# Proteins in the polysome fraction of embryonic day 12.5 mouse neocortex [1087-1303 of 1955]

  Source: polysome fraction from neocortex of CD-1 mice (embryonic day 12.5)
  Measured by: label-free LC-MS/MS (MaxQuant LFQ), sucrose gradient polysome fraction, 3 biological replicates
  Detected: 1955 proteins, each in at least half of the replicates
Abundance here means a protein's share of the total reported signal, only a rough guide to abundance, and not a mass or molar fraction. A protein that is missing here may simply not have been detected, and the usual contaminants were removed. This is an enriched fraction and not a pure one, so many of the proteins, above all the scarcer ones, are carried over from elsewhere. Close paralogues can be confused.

| gene name | amount (ppm) | found in | usual location |
| --- | --- | --- | --- |
| Rpf2 | 41 | 3/3 | nucleus and nucleolus |
| Fam162a | 41 | 3/3 | mitochondrion |
| Gys1 | 41 | 3/3 |  |
| Vma22 | 41 | 3/3 | endosome and lysosome |
| Nop53 | 40 | 3/3 | nucleus and nucleolus |
| Vamp7 | 40 | 3/3 | cytoplasmic vesicle and secretory vesicle membrane |
| Uba5 | 40 | 2/3 | cytoplasm and nucleus |
| Pelp1 | 40 | 3/3 | nucleus and nucleolus |
| Rer1 | 40 | 3/3 | Golgi |
| Casc3 | 40 | 3/3 | cytoplasm and perinuclear region |
| Tcof1 | 40 | 3/3 | nucleus and nucleolus |
| Rab35 | 40 | 3/3 | cell membrane and membrane |
| Pigk | 40 | 3/3 | endoplasmic reticulum |
| Mrps17 | 40 | 3/3 | mitochondrion |
| Gas1 | 40 | 3/3 | cell membrane |
| Pygb | 40 | 3/3 |  |
| Capza2 | 40 | 3/3 |  |
| Usp9x | 39 | 3/3 | cytoplasm and cytosol |
| Timm9 | 39 | 3/3 | mitochondrion |
| Purb | 39 | 3/3 | nucleus |
| Slc39a6 | 39 | 3/3 | cell membrane and cell projection |
| Pum2 | 39 | 3/3 | cytoplasm and cytoplasmic granule |
| Akap1 | 39 | 3/3 | mitochondrion and endoplasmic reticulum |
| Pccb | 39 | 3/3 | mitochondrion |
| Tmed1 | 39 | 3/3 | cell membrane and endoplasmic reticulum |
| Fyttd1 | 39 | 3/3 | nucleus and nucleoplasm |
| Septin9 | 39 | 3/3 | cytoplasm and cytoskeleton |
| Pfdn6 | 38 | 3/3 |  |
| Strn3 | 38 | 3/3 | cytoplasm and membrane |
| Hsph1 | 38 | 3/3 | cytoplasm and nucleus |
| Lig3 | 38 | 3/3 | nucleus |
| Kiaa2013 | 38 | 3/3 | membrane |
| Stub1 | 38 | 3/3 | cytoplasm and nucleus |
| Ckap5 | 38 | 3/3 | cytoplasm and cytoskeleton |
| Spcs3 | 38 | 2/3 | endoplasmic reticulum |
| Tars3 | 38 | 2/3 | cytoplasm and nucleus |
| Nrp1 | 38 | 3/3 | mitochondrion and cell membrane |
| Znf668 | 38 | 3/3 | nucleus |
| Ftsj3 | 37 | 3/3 | nucleus and nucleolus |
| Gemin4 | 37 | 3/3 |  |
| Cdc16 | 37 | 3/3 |  |
| Chd4 | 37 | 3/3 | nucleus and cytoplasm |
| Srpra | 36 | 3/3 | endoplasmic reticulum |
| Map4k4 | 36 | 3/3 |  |
| Mccc2 | 36 | 3/3 | mitochondrion |
| Plrg1 | 36 | 3/3 | nucleus |
| Sun2 | 36 | 3/3 | nucleus and endosome membrane |
| Phax | 36 | 3/3 | nucleus and nucleoplasm |
| Mta2 | 36 | 3/3 | nucleus |
| Scaper | 36 | 3/3 |  |
| Lrrc4b | 36 | 3/3 | membrane and presynaptic cell membrane |
| Klc1 | 36 | 3/3 | cell projection and growth cone |
| Tmeff1 | 36 | 3/3 | cell membrane |
| Mrpl55 | 36 | 3/3 | mitochondrion |
| Rrs1 | 36 | 3/3 | nucleus and nucleolus |
| Aup1 | 36 | 3/3 | endoplasmic reticulum and lipid droplet |
| Snrpf | 35 | 3/3 | cytoplasm and cytosol |
| Tmem165 | 35 | 3/3 | Golgi |
| Lrpprc | 35 | 3/3 | mitochondrion and nucleus |
| Ldlr | 35 | 3/3 | cell membrane and membrane |
| Ddx24 | 35 | 3/3 | cytoplasm and nucleus |
| Ndufa3 | 35 | 2/3 | mitochondrion |
| Mrpl32 | 35 | 3/3 | mitochondrion |
| Sort1 | 34 | 3/3 | Golgi and endosome membrane |
| Grb10 | 34 | 3/3 | cytoplasm |
| Focad | 34 | 3/3 | cell junction and focal adhesion |
| Keap1 | 34 | 3/3 | cytoplasm and nucleus |
| Calr | 34 | 3/3 | endoplasmic reticulum and cytoplasm |
| Gpm6a | 34 | 2/3 | cell membrane and cell projection |
| Prph | 34 | 3/3 | cytoplasm and cytoskeleton |
| Ppib | 34 | 3/3 | endoplasmic reticulum and melanosome |
| Cd47 | 34 | 3/3 |  |
| Ncaph | 34 | 3/3 | nucleus and cytoplasm |
| Plgrkt | 34 | 3/3 | cell membrane |
| Hspe1 | 34 | 3/3 | mitochondrion |
| Ror2 | 34 | 3/3 | cell membrane |
| Adam10 | 34 | 3/3 | cell membrane and Golgi |
| Ddx55 | 33 | 3/3 | nucleus and nucleoplasm |
| Snrpb2 | 33 | 3/3 | nucleus |
| Camk2b | 33 | 3/3 | cytoplasm and cytoskeleton |
| Yipf5 | 33 | 2/3 | Golgi and cytoplasmic vesicle |
| Emc10 | 33 | 2/3 | secreted and endoplasmic reticulum |
| Scrib | 33 | 3/3 | cell membrane and cell junction |
| Krr1 | 33 | 3/3 | nucleus and nucleolus |
| Fgfr3 | 33 | 2/3 | cell membrane and cytoplasmic vesicle |
| Letm1 | 33 | 2/3 | mitochondrion |
| Lonp1 | 33 | 3/3 | mitochondrion |
| Rragc/Rragd | 33 | 3/3 | cytoplasm and nucleus |
| Arpc4 | 32 | 3/3 | cytoplasm and cytoskeleton |
| Mob4 | 32 | 3/3 | cytoplasm and perinuclear region |
| Sel1l | 32 | 3/3 | endoplasmic reticulum |
| Eif4e | 32 | 2/3 | cytoplasm and p-body |
| Itih2 | 32 | 3/3 | secreted |
| Rraga | 32 | 3/3 | cytoplasm and nucleus |
| Eif1ax | 32 | 3/3 | cytoplasm |
| Zik1 | 32 | 3/3 | nucleus |
| Plxna1 | 32 | 3/3 | cell membrane |
| Gtf2f2 | 32 | 2/3 | nucleus |
| Tmcc1 | 32 | 3/3 | endoplasmic reticulum |
| Prps1l1 | 32 | 3/3 |  |
| Ubl4a | 32 | 3/3 | cytoplasm and cytosol |
| Pex10 | 32 | 3/3 | peroxisome |
| Rrp12 | 32 | 3/3 | nucleus and nucleolus |
| Rab5c | 32 | 3/3 | cell membrane and early endosome membrane |
| Gabbr1 | 32 | 3/3 | cell membrane and postsynaptic cell membrane |
| Map1lc3a | 31 | 3/3 | endomembrane system and cytoplasmic vesicle |
| Phf5a | 31 | 3/3 | nucleus |
| Nip7 | 31 | 3/3 | nucleus and nucleolus |
| Celsr1 | 31 | 3/3 | cell membrane |
| Dnajc13 | 31 | 3/3 |  |
| Sacm1l | 31 | 3/3 | endoplasmic reticulum and Golgi |
| Ptgfrn | 31 | 3/3 | endoplasmic reticulum and Golgi |
| Cyp51a1 | 31 | 3/3 | endoplasmic reticulum and microsome membrane |
| Spcs1 | 31 | 2/3 | endoplasmic reticulum |
| Septin7 | 31 | 3/3 |  |
| Tra2b | 30 | 3/3 | nucleus |
| Ranbp9 | 30 | 3/3 | cytoplasm and cell membrane |
| Smn1 | 30 | 3/3 | nucleus and gem |
| Rhot2 | 30 | 3/3 | mitochondrion |
| Col18a1 | 30 | 3/3 | secreted and extracellular space |
| Thoc7 | 30 | 3/3 | cytoplasm and nucleus |
| Get3 | 30 | 3/3 | cytoplasm and endoplasmic reticulum |
| Pfdn5 | 30 | 3/3 | nucleus |
| Tpi1 | 30 | 3/3 | cytoplasm |
| Csnk1g3 | 30 | 3/3 | cytoplasm |
| Neurl4 | 30 | 3/3 | cytoplasm and cytoskeleton |
| Shmt2 | 30 | 3/3 | mitochondrion and cytoplasm |
| Gpm6b | 30 | 3/3 | membrane and cell membrane |
| Sf3b6 | 30 | 3/3 | nucleus |
| Sart3 | 30 | 3/3 | nucleus and nucleoplasm |
| Rbfox2 | 29 | 3/3 | nucleus and cytoplasm |
| Hspbp1 | 29 | 2/3 |  |
| Lsm12 | 29 | 3/3 | cytoplasm |
| Polr2h | 29 | 2/3 | nucleus and nucleolus |
| Tubb3 | 29 | 3/3 | cytoplasm and cytoskeleton |
| Clcn3 | 29 | 3/3 | cytoplasmic vesicle and secretory vesicle membrane |
| Snrnp70 | 29 | 3/3 | nucleus and nucleoplasm |
| Cyfip2 | 29 | 3/3 | cytoplasm and nucleus |
| Septin2 | 29 | 3/3 | cytoplasm and cytoskeleton |
| Smarcd3 | 29 | 3/3 | nucleus |
| Prpf6 | 29 | 3/3 | nucleus and nucleoplasm |
| Hmgcr | 29 | 3/3 | endoplasmic reticulum and peroxisome |
| Snrpg | 29 | 2/3 | cytoplasm and cytosol |
| Dynlt1 | 29 | 3/3 | Golgi and cytoplasm |
| Plppr3 | 29 | 3/3 | membrane |
| Eloc | 29 | 3/3 | nucleus |
| Nploc4 | 29 | 3/3 | cytoplasm and cytosol |
| Exog | 29 | 3/3 | mitochondrion |
| Anapc5 | 29 | 3/3 | nucleus and cytoplasm |
| Tars1 | 29 | 3/3 | cytoplasm |
| Cers6 | 28 | 3/3 | endoplasmic reticulum |
| Atp1b1 | 28 | 3/3 | cell membrane and apical cell membrane |
| Akap12 | 28 | 3/3 | cytoplasm and cytoskeleton |
| Erlec1 | 28 | 2/3 | endoplasmic reticulum |
| Sqstm1 | 28 | 3/3 | cytoplasmic vesicle and autophagosome |
| Adpgk | 28 | 3/3 | secreted |
| Ddah2 | 28 | 3/3 | cytoplasm and mitochondrion |
| Cul1 | 28 | 3/3 |  |
| Ccdc167 | 28 | 3/3 | membrane |
| Acat1 | 28 | 3/3 | mitochondrion |
| Src | 28 | 2/3 | cell membrane and mitochondrion |
| Tmem63b | 28 | 3/3 | cell membrane and endoplasmic reticulum |
| Pcca | 28 | 3/3 | mitochondrion |
| Ddx54 | 28 | 3/3 | nucleus and nucleolus |
| Cnep1r1 | 27 | 2/3 | nucleus and cytoplasm |
| Csnk1e | 27 | 3/3 | cytoplasm and nucleus |
| Mogs | 27 | 3/3 | endoplasmic reticulum |
| Rgma | 27 | 3/3 | cell membrane |
| Podxl | 27 | 3/3 | apical cell membrane and cell projection |
| Ranbp2 | 27 | 3/3 | nucleus and nuclear pore complex |
| Maco1 | 27 | 3/3 | rough endoplasmic reticulum membrane and nucleus |
| Nhp2 | 27 | 3/3 | nucleus and nucleolus |
| Tex10 | 27 | 3/3 | nucleus and nucleolus |
| Pgrmc2 | 27 | 3/3 | membrane and nucleus |
| Tmx1 | 27 | 3/3 | endoplasmic reticulum and mitochondrion |
| Alg10b | 27 | 2/3 | endoplasmic reticulum |
| Emb | 27 | 3/3 | cell membrane and synapse |
| Pign | 27 | 3/3 | endoplasmic reticulum |
| Ppp1cb | 27 | 2/3 | cytoplasm and nucleus |
| Apeh | 27 | 3/3 | cytoplasm |
| Smpd3 | 27 | 3/3 | Golgi and cell membrane |
| Fam20b | 27 | 3/3 | Golgi |
| Acaca | 27 | 3/3 | cytoplasm and cytosol |
| Pex2 | 27 | 3/3 | peroxisome |
| Nptn | 27 | 3/3 | cell membrane and postsynaptic density |
| Cask | 27 | 3/3 | nucleus and cytoplasm |
| Bpnt2 | 27 | 3/3 | Golgi |
| Ranbp6 | 27 | 3/3 | cytoplasm and nucleus |
| Mrps21 | 26 | 3/3 | mitochondrion |
| Bcas2 | 26 | 3/3 | nucleus and nucleolus |
| Tmub1 | 26 | 3/3 | membrane and postsynaptic cell membrane |
| Gpaa1 | 26 | 3/3 | endoplasmic reticulum |
| Synj2bp | 26 | 3/3 | mitochondrion and cytoplasm |
| Prkar2b | 26 | 3/3 | cytoplasm and cell membrane |
| Vamp3 | 26 | 3/3 | early endosome membrane and recycling endosome membrane |
| Stmn2 | 26 | 2/3 | cytoplasm and perinuclear region |
| Ghitm | 26 | 3/3 | mitochondrion |
| Cnot11 | 26 | 3/3 | cytoplasm and nucleus |
| Gid8 | 26 | 3/3 | cytoplasm and nucleus |
| Atp5f1e | 26 | 2/3 | mitochondrion |
| Arpc1a | 26 | 3/3 | cytoplasm and cytoskeleton |
| Srsf10 | 26 | 2/3 | nucleus |
| Igsf3 | 26 | 3/3 | membrane |
| Mest | 26 | 3/3 | endoplasmic reticulum |
| Os9 | 26 | 3/3 | endoplasmic reticulum |
| Rab21 | 26 | 2/3 | endoplasmic reticulum and Golgi |
| Atp6ap2 | 26 | 3/3 | endoplasmic reticulum and lysosome |
| Rap2b | 26 | 3/3 | recycling endosome membrane |
| Sptbn2 | 26 | 3/3 |  |
| Sema7a | 26 | 3/3 | cell membrane |
| Elp3 | 26 | 3/3 | cytoplasm and nucleus |
| Thoc5 | 25 | 2/3 | nucleus and cytoplasm |
| Mrps24 | 25 | 3/3 | mitochondrion |
| Rhob | 25 | 3/3 | late endosome membrane and cell membrane |
| Las1l | 25 | 3/3 | nucleus and nucleolus |
| Dctn5 | 25 | 3/3 | cytoplasm and cytoskeleton |
| Strn4 | 25 | 3/3 | cytoplasm and membrane |